**Lama3 Laminin subunit alpha 3, Rattus norvegicus [A0A1B0GWM3]**

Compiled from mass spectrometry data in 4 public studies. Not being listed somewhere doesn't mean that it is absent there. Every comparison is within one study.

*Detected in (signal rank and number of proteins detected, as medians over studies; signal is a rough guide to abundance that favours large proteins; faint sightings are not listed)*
- bone marrow mesenchymal stromal cells	#2200 of 7300 (1 study)
- lung	#2400 of 7600 (2 studies, 590 to 4100)

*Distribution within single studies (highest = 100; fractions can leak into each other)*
- lung 100, kidney 13, testis 4

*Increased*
- hippocampus of 8.5-month-old male rats | NHE6 knockout vs wild type | 1.6x (n=7)

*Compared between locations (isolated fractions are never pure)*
- Rattus norvegicus | lung vs kidney | 7x higher (n=4)